Rattus norvegicus Klk6 Kallikrein related-peptidase 6

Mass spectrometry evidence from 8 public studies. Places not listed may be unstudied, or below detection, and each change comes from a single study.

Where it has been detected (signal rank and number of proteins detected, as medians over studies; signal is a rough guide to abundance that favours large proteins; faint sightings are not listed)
* submandibular gland  no. 20 of 4700 (1 study)
* prostate  no. 88 of 3900 (1 study)
* urine  no. 160 of 1900 (1 study)
* saliva  no. 170 of 360 (1 study)
* cerebrospinal fluid  no. 300 of 990 (1 study)
* skin  no. 440 of 780 (1 study)

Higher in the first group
* NHE6 knockout vs wild type, in hippocampus of young (1.5-month-old) male rats: 2-fold (n=7)
* cryoapplication spinal cord injury site vs intact (15 h), in spinal cord of adult Sprague-Dawley rats: 2.1-fold (n=2)